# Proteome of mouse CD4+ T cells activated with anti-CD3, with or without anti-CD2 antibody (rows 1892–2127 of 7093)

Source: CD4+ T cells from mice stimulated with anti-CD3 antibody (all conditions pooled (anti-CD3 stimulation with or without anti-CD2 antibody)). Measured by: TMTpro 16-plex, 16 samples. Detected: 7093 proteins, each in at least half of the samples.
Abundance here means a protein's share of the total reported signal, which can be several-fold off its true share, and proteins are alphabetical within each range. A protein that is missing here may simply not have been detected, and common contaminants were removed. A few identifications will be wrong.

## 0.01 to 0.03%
gene name,accession,name
Ablim1,Q8K4G5,Actin-binding LIM protein 1
Acaa1a/Acaa1b,Q921H8,"3-ketoacyl-CoA thiolase A, peroxisomal"
Acot7,Q91V12,Cytosolic acyl coenzyme A thioester hydrolase
Acss1,Q99NB1,"Acetyl-coenzyme A synthetase 2-like, mitochondrial"
Acss2,Q9QXG4,"Acetyl-coenzyme A synthetase, cytoplasmic"
Acyp1,P56376,Acylphosphatase-1
Afg2a,Q3UMC0,ATPase family gene 2 protein homolog A
Akr7a2,Q8CG76,Aflatoxin B1 aldehyde reductase member 2
Akt2,Q60823,RAC-beta serine/threonine-protein kinase
Aldh6a1,Q9EQ20,"Methylmalonate-semialdehyde/malonate-semialdehyde dehydrogenase [acylating], mitochondrial"
Appl1,Q8K3H0,DCC-interacting protein 13-alpha
Arfip1,G5E8V9,Arfaptin-1
Arpc1a,Q9R0Q6,Actin-related protein 2/3 complex subunit 1A
Arrb2,Q91YI4,Beta-arrestin-2
Asrgl1,Q8C0M9,Isoaspartyl peptidase/L-asparaginase
Atox1,O08997,Copper transport protein ATOX1
Atp6v0d1,P51863,V-type proton ATPase subunit d 1
Babam2,Q8K3W0,BRISC and BRCA1-A complex member 2
Bcas2,Q9D287,Pre-mRNA-splicing factor SPF27
Bsg,P18572,Basigin
Cactin,Q9CS00,Splicing factor Cactin
Capns1,O88456,Calpain small subunit 1
Ccdc25,Q78PG9,Coiled-coil domain-containing protein 25
Ccdc93,Q7TQK5,Coiled-coil domain-containing protein 93
Cdc16,Q8R349,Cell division cycle protein 16 homolog
Cdk7,Q03147,Cyclin-dependent kinase 7
Cisd2,Q9CQB5,CDGSH iron-sulfur domain-containing protein 2
Clasp2,Q8BRT1,CLIP-associating protein 2
Clta,O08585,Clathrin light chain A
Clybl,Q8R4N0,"Citramalyl-CoA lyase, mitochondrial"
Cmpk1,Q9DBP5,UMP-CMP kinase
Cnot3,Q8K0V4,CCR4-NOT transcription complex subunit 3
Copg2,Q9QXK3,Coatomer subunit gamma-2
Cops5,O35864,COP9 signalosome complex subunit 5
Cox5a,P12787,"Cytochrome c oxidase subunit 5A, mitochondrial"
Creld2,Q9CYA0,Protein disulfide isomerase Creld2
Crkl,P47941,Crk-like protein
Crlf3,Q9Z2L7,Cytokine receptor-like factor 3
Crocc,Q8CJ40,Rootletin
Crot,Q9DC50,Peroxisomal carnitine O-octanoyltransferase
Dbt,P53395,"Lipoamide acyltransferase component of branched-chain alpha-keto acid dehydrogenase complex, mitochondrial"
Dck,P43346,Deoxycytidine kinase
Ddi2,A2ADY9,Protein DDI1 homolog 2
Ddx24,Q9ESV0,ATP-dependent RNA helicase DDX24
Ddx41,Q91VN6,Probable ATP-dependent RNA helicase DDX41
Decr1,Q9CQ62,"2,4-dienoyl-CoA reductase [(3E)-enoyl-CoA-producing], mitochondrial"
Diablo,Q9JIQ3,Diablo IAP-binding mitochondrial protein
Dis3l2,Q8CI75,DIS3-like exonuclease 2
Dnajb11,Q99KV1,DnaJ homolog subfamily B member 11
Dnajb6,O54946,DnaJ homolog subfamily B member 6
Dnajc10,Q9DC23,DnaJ homolog subfamily C member 10
Dnpep,Q9Z2W0,Aspartyl aminopeptidase
Dpf2,Q61103,Zinc finger protein ubi-d4
Dtx3l,Q3UIR3,E3 ubiquitin-protein ligase DTX3L
Eif2b1,Q99LC8,Translation initiation factor eIF2B subunit alpha
Eif4g3,Q80XI3,Eukaryotic translation initiation factor 4 gamma 3
Eif4h,Q9WUK2,Eukaryotic translation initiation factor 4H
Eml3,Q8VC03,Echinoderm microtubule-associated protein-like 3
Erlin2,Q8BFZ9,Erlin-2
Exoc5,Q3TPX4,Exocyst complex component 5
Exosc6,Q8BTW3,Exosome complex component MTR3
Fmr1,D3Z6U8,Fragile X messenger ribonucleoprotein 1
Fn1,P11276,Fibronectin
Fnbp4,Q6ZQ03,Formin-binding protein 4
Foxo1,Q9R1E0,Forkhead box protein O1
Fth1,P09528,Ferritin heavy chain
Galk2,Q68FH4,N-acetylgalactosamine kinase
Gimap5,Q8BWF2,GTPase IMAP family member 5
Glb1,P23780,Beta-galactosidase
Gmeb1,Q9JL60,Glucocorticoid modulatory element-binding protein 1
Gnai3,Q9DC51,Guanine nucleotide-binding protein G(i) subunit alpha-3
Gnas,P63094,Guanine nucleotide-binding protein G(s) subunit alpha isoforms short
Gnpda1,O88958,Glucosamine-6-phosphate deaminase 1
Gpatch8,A2A6A1,G patch domain-containing protein 8
Gpkow,Q56A08,G-patch domain and KOW motifs-containing protein
H2-Q7/H2-Q9,P14429,"H-2 class I histocompatibility antigen, Q7 alpha chain"
Hsdl1,Q8BTX9,Inactive hydroxysteroid dehydrogenase-like protein 1
Ifi35,Q9D8C4,Interferon-induced 35 kDa protein homolog
Ikbkg,O88522,NF-kappa-B essential modulator
Ikzf3,O08900,Zinc finger protein Aiolos
Inpp4b,Q6P1Y8,"Type II inositol 3,4-bisphosphate 4-phosphatase"
IntS13,Q8QZV7,Integrator complex subunit 13
Ints4,Q8CIM8,Integrator complex subunit 4
Ints9,Q8K114,Integrator complex subunit 9
Irak4,Q8R4K2,Interleukin-1 receptor-associated kinase 4
Irf3,P70671,Interferon regulatory factor 3
Isg20l2,Q3U1G5,Interferon-stimulated 20 kDa exonuclease-like 2
Isy1,Q69ZQ2,Pre-mRNA-splicing factor ISY1 homolog
Itga2b,Q9QUM0,Integrin alpha-IIb
Itpr1,P11881,"Inositol 1,4,5-trisphosphate-gated calcium channel ITPR1"
Kif4,P33174,Chromosome-associated kinesin KIF4
Lamp1,P11438,Lysosome-associated membrane glycoprotein 1
Ldah,Q8BVA5,Lipid droplet-associated hydrolase
Lipa,Q9Z0M5,Lysosomal acid lipase/cholesteryl ester hydrolase
Lrch4,Q921G6,Leucine-rich repeat and calponin homology domain-containing protein 4
Lsm14a,Q8K2F8,Protein LSM14 homolog A
Mad2l1,Q9Z1B5,Mitotic spindle assembly checkpoint protein MAD2A
Mak16,Q8BGS0,Protein MAK16 homolog
Man2b1,O09159,Lysosomal alpha-mannosidase
Map2k2,Q63932,Dual specificity mitogen-activated protein kinase kinase 2
Map4k4,B2RUE8,non-specific serine/threonine protein kinase
Marcksl1,P28667,MARCKS-related protein
Mbd3,Q9Z2D8,Methyl-CpG-binding domain protein 3
Mccc1,Q99MR8,"Methylcrotonoyl-CoA carboxylase subunit alpha, mitochondrial"
Mcmbp,Q8R3C0,Mini-chromosome maintenance complex-binding protein
Mcts1/Mcts2,Q9DB27,Malignant T-cell-amplified sequence 1
Mif,P34884,Macrophage migration inhibitory factor
Mon2,Q80TL7,Protein MON2 homolog
Mrps9,Q9D7N3,Small ribosomal subunit protein uS9m
Mta3,Q924K8,Metastasis-associated protein MTA3
Myef2,Q8C854,Myelin expression factor 2
Naa25,Q8BWZ3,"N-alpha-acetyltransferase 25, NatB auxiliary subunit"
Nab2,Q61127,NGFI-A-binding protein 2
Nap1l1,P28656,Nucleosome assembly protein 1-like 1
Nbn,Q9R207,Nibrin
Ncoa3,O09000,Nuclear receptor coactivator 3
Ndufa2,Q9CQ75,NADH dehydrogenase [ubiquinone] 1 alpha subcomplex subunit 2
Ndufa6,Q9CQZ5,NADH dehydrogenase [ubiquinone] 1 alpha subcomplex subunit 6
Ndufa7,Q9Z1P6,NADH dehydrogenase [ubiquinone] 1 alpha subcomplex subunit 7
Ndufb7,Q9CR61,NADH dehydrogenase [ubiquinone] 1 beta subcomplex subunit 7
Ndufv2,Q9D6J6,"NADH dehydrogenase [ubiquinone] flavoprotein 2, mitochondrial"
Nek9,Q8K1R7,Serine/threonine-protein kinase Nek9
Nelfb,Q8C4Y3,Negative elongation factor B
Nhlrc2,Q8BZW8,NHL repeat-containing protein 2
Nit2,Q9JHW2,Omega-amidase NIT2
Nmd3,Q99L48,60S ribosomal export protein NMD3
Noc2l,Q9WV70,Nucleolar complex protein 2 homolog
Npc2,Q9Z0J0,NPC intracellular cholesterol transporter 2
Nudcd3,Q8R1N4,NudC domain-containing protein 3
Nudt5,Q9JKX6,ADP-sugar pyrophosphatase
Nup35,Q8R4R6,Nucleoporin NUP35
Nup62,Q63850,Nuclear pore glycoprotein p62
Otub1,Q7TQI3,Ubiquitin thioesterase OTUB1
Padi2,Q08642,Protein-arginine deiminase type-2
Paf1,Q8K2T8,RNA polymerase II-associated factor 1 homolog
Paxbp1,P58501,PAX3- and PAX7-binding protein 1
Pdcd5,P56812,Programmed cell death protein 5
Pde2a,Q922S4,"cGMP-dependent 3',5'-cyclic phosphodiesterase"
Pdpk1,Q9Z2A0,3-phosphoinositide-dependent protein kinase 1
Pgls,Q9CQ60,6-phosphogluconolactonase
Pgp,Q8CHP8,Glycerol-3-phosphate phosphatase
Pgrmc2,Q80UU9,Membrane-associated progesterone receptor component 2
Pik3c3,Q6PF93,Phosphatidylinositol 3-kinase catalytic subunit type 3
Plek,Q9JHK5,Pleckstrin
Plpbp,Q9Z2Y8,Pyridoxal phosphate homeostasis protein
Plrg1,Q922V4,Pleiotropic regulator 1
Pogz,Q8BZH4,Pogo transposable element with ZNF domain
Polr2e,Q80UW8,"DNA-directed RNA polymerases I, II, and III subunit RPABC1"
Ppie,Q9QZH3,Peptidyl-prolyl cis-trans isomerase E
Ppih,Q9D868,Peptidyl-prolyl cis-trans isomerase H
Ppil1,Q9D0W5,Peptidyl-prolyl cis-trans isomerase-like 1
Ppp3r1,Q63810,Calcineurin subunit B type 1
Pqbp1,Q91VJ5,Polyglutamine-binding protein 1
Prkcb,P68404,Protein kinase C beta type
Prkch,P23298,Protein kinase C eta type
Prpsap1,Q9D0M1,Phosphoribosyl pyrophosphate synthase-associated protein 1
Prpsap2,Q8R574,Phosphoribosyl pyrophosphate synthase-associated protein 2
Pus7,Q91VU7,Pseudouridylate synthase 7 homolog
Pus7l,Q8CE46,Pseudouridylate synthase PUS7L
Qrich1,Q3UA37,Transcriptional regulator QRICH1
Rab18,P35293,Ras-related protein Rab-18
Rab3gap1,Q80UJ7,Rab3 GTPase-activating protein catalytic subunit
Rab8b,P61028,Ras-related protein Rab-8B
Ranbp1,P34022,Ran-specific GTPase-activating protein
Rars2,Q3U186,"Probable arginine--tRNA ligase, mitochondrial"
Rbbp5,Q8BX09,Retinoblastoma-binding protein 5
Rbm34,Q8C5L7,RNA-binding protein 34
Rbm4,Q8C7Q4,RNA-binding protein 4
Rcl1,Q9JJT0,RNA 3'-terminal phosphate cyclase-like protein
Rcor1,Q8CFE3,REST corepressor 1
Rfc3,Q8R323,Replication factor C subunit 3
Rgs14,P97492,Regulator of G-protein signaling 14
Riox2,Q8CD15,Ribosomal oxygenase 2
Rnaseh2a,Q9CWY8,Ribonuclease H2 subunit A
Rnaseh2b,Q80ZV0,Ribonuclease H2 subunit B
Rngtt,O55236,mRNA-capping enzyme
Rpa2,Q62193,Replication protein A 32 kDa subunit
Rpap3,Q9D706,RNA polymerase II-associated protein 3
Rpf2,Q9JJ80,Ribosome production factor 2 homolog
Rpia,P47968,Ribose-5-phosphate isomerase
Rpl22,P67984,Large ribosomal subunit protein eL22
Rpl35,Q6ZWV7,Large ribosomal subunit protein uL29
Rps28,P62858,Small ribosomal subunit protein eS28
Rrp9,Q91WM3,U3 small nucleolar RNA-interacting protein 2
Rrs1,Q9CYH6,Ribosome biogenesis regulatory protein homolog
RtcA,Q9D7H3,RNA 3'-terminal phosphate cyclase
S100a11,P50543,Protein S100-A11
Saraf,Q8R3Q0,Store-operated calcium entry-associated regulatory factor
Scaf1,Q5U4C3,"Splicing factor, arginine/serine-rich 19"
Serpinb6b,O08804,NK13
Setx,A2AKX3,Probable helicase senataxin
Sf3b6,P59708,Splicing factor 3B subunit 6
Skic2,Q6NZR5,Superkiller complex protein 2
Slc4a1ap,E9PX68,"Solute carrier family 4 (anion exchanger), member 1, adaptor protein"
Smarca2,Q6DIC0,SWI/SNF-related matrix-associated actin-dependent regulator of chromatin subfamily A member 2
Snx12,O70493,Sorting nexin-12
Snx9,Q91VH2,Sorting nexin-9
Sod2,P09671,"Superoxide dismutase [Mn], mitochondrial"
Spag9,Q58A65,C-Jun-amino-terminal kinase-interacting protein 4
Sptlc2,P97363,Serine palmitoyltransferase 2
Spty2d1,Q68FG3,Protein SPT2 homolog
Srsf5,O35326,Serine/arginine-rich splicing factor 5
Stk24,Q99KH8,Serine/threonine-protein kinase 24
Stoml2,Q99JB2,"Stomatin-like protein 2, mitochondrial"
Strbp,Q91WM1,Spermatid perinuclear RNA-binding protein
Stt3b,Q3TDQ1,Dolichyl-diphosphooligosaccharide--protein glycosyltransferase subunit STT3B
Stub1,Q9WUD1,E3 ubiquitin-protein ligase CHIP
Sumo2,P61957,Small ubiquitin-related modifier 2
Surf4,Q64310,Surfeit locus protein 4
Syne3,Q4FZC9,Nesprin-3
Synj1,Q8CHC4,Synaptojanin-1
Taf6,Q62311,Transcription initiation factor TFIID subunit 6
Tbca,P48428,Tubulin-specific chaperone A
Tbcb,Q9D1E6,Tubulin-folding cofactor B
Tex10,Q3URQ0,Testis-expressed protein 10
Tfg,Q9Z1A1,TFG protein
Thoc5,Q8BKT7,THO complex subunit 5 homolog
Tle3,Q08122,Transducin-like enhancer protein 3
Tm9sf2,P58021,Transmembrane 9 superfamily member 2
Tma16,Q9CR02,Translation machinery-associated protein 16
Tmed2,Q9R0Q3,Transmembrane emp24 domain-containing protein 2
Tnfaip8l2,Q9D8Y7,Tumor necrosis factor alpha-induced protein 8-like protein 2
Tra2a,Q6PFR5,Transformer-2 protein homolog alpha
Trim33,Q99PP7,E3 ubiquitin-protein ligase TRIM33
Trmt6,Q8CE96,tRNA (adenine(58)-N(1))-methyltransferase non-catalytic subunit TRM6
Ttc38,A3KMP2,Tetratricopeptide repeat protein 38
Tyms,P07607,Thymidylate synthase
Ube2m,P61082,NEDD8-conjugating enzyme Ubc12
Ubr2,Q6WKZ8,E3 ubiquitin-protein ligase UBR2
Usp36,B1AQJ2,Ubiquitin carboxyl-terminal hydrolase 36
Vps26a,P40336,Vacuolar protein sorting-associated protein 26A
Vps36,Q91XD6,Vacuolar protein-sorting-associated protein 36
Wdr44,Q6NVE8,WD repeat-containing protein 44
Zc3h13,E9Q784,Zinc finger CCCH domain-containing protein 13
Zranb2,Q9R020,Zinc finger Ran-binding domain-containing protein 2
Zzef1,Q5SSH7,Zinc finger ZZ-type and EF-hand domain-containing protein 1